# Arabidopsis thaliana SKD1 (Protein SUPPRESSOR OF K(+) TRANSPORT GROWTH DEFECT 1)

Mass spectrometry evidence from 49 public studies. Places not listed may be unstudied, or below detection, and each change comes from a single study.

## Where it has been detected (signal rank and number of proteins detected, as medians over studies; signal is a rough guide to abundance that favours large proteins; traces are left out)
cell suspension culture  #650 of 4800 (1 study)
root  #1100 of 5700 (6 studies, 700 to 2000)
leaf epidermis  #1300 of 3700 (1 study)
seedling  #1600 of 4300 (17 studies, middle half 1500 to 2000)
seed  #2400 of 7800 (1 study)
leaf  #1500 of 3100 (6 studies, 1100 to 2000)
shoot  #1900 of 4400 (5 studies, 1600 to 2400)
leaf epidermis (Arabidopsis thaliana with Fusarium graminearum)  #1700 of 3600 (1 study)
cultured cells  #1700 of 3500 (3 studies, 1200 to 2100)
whole plant  #2000 of 4600 (5 studies, 1300 to 3000)
rosette  #2200 of 4600 (2 studies, 2000 to 2400)
mature pollen  #2200 of 3700 (1 study)

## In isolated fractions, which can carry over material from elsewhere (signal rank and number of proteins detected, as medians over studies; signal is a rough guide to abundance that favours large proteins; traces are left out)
cultured cells, clathrin-coated vesicles  #510 of 3400 (1 study)
cell suspension culture, soluble fraction  #1100 of 6000 (1 study)
root, plasma membrane  #1400 of 4800 (1 study)

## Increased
iron deficiency vs control — rosette leaves of hydroponically grown Arabidopsis thaliana Col-0 plants — 1.6x (n=4)
simultaneous copper and iron deficiency vs control — rosette leaves of hydroponically grown Arabidopsis thaliana Col-0 plants — 2.3x (n=4)
imbibed (48 h) vs freshly harvested seeds, polysomal fraction — seeds of Arabidopsis thaliana accession Col-0 — 2.7x (n=3)
72 h white light vs 0 h (etiolated) — whole seedlings of Arabidopsis thaliana Col-0 grown 3 days in the dark — 1.6x (n=3)
96 h white light vs 0 h (etiolated) — whole seedlings of Arabidopsis thaliana Col-0 grown 3 days in the dark — 1.6x (n=3)

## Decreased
Cvi-0 vs Col-0, imbibed seeds, monosomal fraction — seeds of Arabidopsis thaliana accession Cvi-0 vs seeds of Arabidopsis thaliana accession Col-0 — 3.2x (n=3)
Cvi-0 vs Col-0, imbibed seeds, polysomal fraction — seeds of Arabidopsis thaliana accession Cvi-0 vs seeds of Arabidopsis thaliana accession Col-0 — 2.2x (n=3)
carbon starvation vs control with carbon — Arabidopsis thaliana Col-0 plants — 8.7x (n=4)
carbon starvation vs control with carbon, in atg5 knockout — Arabidopsis thaliana plants — 4.4x (n=4)
carbon starvation vs control with carbon, in atg8 nine-gene mutant — Arabidopsis thaliana plants — 2.2x (n=4)

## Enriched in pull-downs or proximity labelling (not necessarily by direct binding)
YFP-RH3 pull-down vs untransformed control, Pst DC3000 hrcC- inoculated — anti-GFP pull-downs from leaves of adult Arabidopsis thaliana plants inoculated with Pseudomonas syringae pv. tomato DC3000 hrcC- — 4.6x (n=3)
AHA-labelled click enrichment vs no-AHA control — click-enriched newly synthesized proteins from Arabidopsis thaliana seedlings — 2x (n=4)